OASA1 – Cysteine synthase 1 in Arabidopsis thaliana

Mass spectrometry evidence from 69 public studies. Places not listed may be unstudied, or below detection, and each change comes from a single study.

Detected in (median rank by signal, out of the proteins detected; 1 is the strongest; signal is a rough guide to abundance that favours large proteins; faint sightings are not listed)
- cell suspension culture [no. 75 of 4800 (1 study)]
- leaf epidermis [no. 79 of 3700 (1 study)]
- leaf epidermis (Arabidopsis thaliana with Fusarium graminearum) [no. 110 of 3600 (1 study)]
- whole plant [no. 150 of 4600 (5 studies, 110 to 460)]
- root [no. 200 of 4800 (7 studies, 50 to 1200)]
- cultured cells [no. 210 of 3500 (3 studies, 110 to 880)]
- seedling [no. 220 of 3800 (17 studies, middle half 190 to 310)]
- leaf [no. 200 of 2100 (17 studies, middle half 130 to 260)]
- shoot [no. 290 of 4100 (6 studies, 47 to 1800)]
- seedling (Arabidopsis thaliana with Actinacidiphila cocklensis) [no. 240 of 2400 (1 study)]
- rosette [no. 250 of 2500 (5 studies, 95 to 1500)]
- seed [no. 190 of 1400 (3 studies, 180 to 200)]
- dry seed [no. 320 of 2800 (1 study)]
- seedling (Arabidopsis thaliana with Actinacidiphila bryophytorum) [no. 310 of 2400 (1 study)]
- mature pollen [no. 2300 of 3700 (1 study)]

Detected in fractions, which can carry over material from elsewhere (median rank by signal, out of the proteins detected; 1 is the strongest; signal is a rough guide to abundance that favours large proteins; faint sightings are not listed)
- hypocotyl, cytosol [no. 62 of 2900 (1 study)]
- leaf apoplast, apoplastic fluid (Arabidopsis thaliana with Albugo laibachii) [no. 99 of 2000 (1 study)]
- leaf apoplast, apoplastic fluid [no. 110 of 1800 (1 study)]
- cell suspension culture, soluble fraction [no. 220 of 6000 (1 study)]
- cotyledon, soluble fraction [no. 140 of 1800 (1 study)]
- leaf apoplast, apoplastic fluid (Arabidopsis thaliana with Albugo candida) [no. 160 of 2000 (1 study)]
- leaf, apoplastic fluid [no. 150 of 1300 (1 study)]
- seed, monosomes [no. 380 of 6300 (1 study)]
- leaf, membranes [no. 250 of 2000 (2 studies, 230 to 260)]
- seed, polysomes [no. 520 of 5300 (1 study)]
- leaf, ammonium sulfate fraction [no. 320 of 1300 (1 study)]
- root, plasma membrane [no. 870 of 4800 (1 study)]

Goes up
- 72 h vs 48 h after imbibition — seeds of Arabidopsis thaliana Col-0 — 1.7x (n=3)
- Cvi-0 vs Col-0, imbibed seeds, monosomal fraction — seeds of Arabidopsis thaliana accession Cvi-0 vs seeds of Arabidopsis thaliana accession Col-0 — 2.6x (n=3)

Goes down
- phosphate vs phosphate-starved — Arabidopsis thaliana suspension cell cultures — 1.5x (n=4)
- iron deficiency vs control — rosette leaves of hydroponically grown Arabidopsis thaliana Col-0 plants — 1.6x (n=4)
- simultaneous copper and iron deficiency vs control — rosette leaves of hydroponically grown Arabidopsis thaliana Col-0 plants — 1.6x (n=4)

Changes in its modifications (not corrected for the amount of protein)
- K167 ubiquitination (K-ε-GG) (P47998): dexamethasone (10 µM, 6 h, VND7 induction) vs mock, in VND7-VP16-GR line — 10-day-old Arabidopsis thaliana seedlings — 1.6x lower (n=4)
- K172 ubiquitination (K-ε-GG) (P47998): dexamethasone (10 µM, 6 h, VND7 induction) vs mock, in VND7-VP16-GR line — 10-day-old Arabidopsis thaliana seedlings — 2.3x lower (n=4)
- K191 ubiquitination (K-ε-GG) (P47998): dexamethasone (10 µM, 6 h, VND7 induction) vs mock, in VND7-VP16-GR line — 10-day-old Arabidopsis thaliana seedlings — 2.2x lower (n=4)
- K59 ubiquitination (K-ε-GG) (P47998): dexamethasone (10 µM, 6 h, VND7 induction) vs mock, in VND7-VP16-GR line — 10-day-old Arabidopsis thaliana seedlings — 2.5x lower (n=4)